## Soluble inorganic pyrophosphatase 3 (PPA3), Arabidopsis thaliana

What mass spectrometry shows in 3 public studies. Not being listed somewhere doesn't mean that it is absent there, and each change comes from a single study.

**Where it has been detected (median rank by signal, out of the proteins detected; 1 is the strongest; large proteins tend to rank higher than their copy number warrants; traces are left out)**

- seed	rank 5300 of 7800 (1 study)

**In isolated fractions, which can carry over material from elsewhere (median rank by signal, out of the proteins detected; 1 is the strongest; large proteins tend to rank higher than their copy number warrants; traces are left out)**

- pollen, mitochondria	rank 240 of 880 (1 study)

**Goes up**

- carbon starvation vs control with carbon [Arabidopsis thaliana Col-0 plants]: 2x (n=4)
- carbon starvation vs control with carbon, in atg5 knockout [Arabidopsis thaliana plants]: 7x (n=4)
- carbon starvation vs control with carbon, in atg7 knockout [Arabidopsis thaliana plants]: 4.3x (n=4)
- carbon starvation vs control with carbon, in atg8 nine-gene mutant [Arabidopsis thaliana plants]: 5.9x (n=4)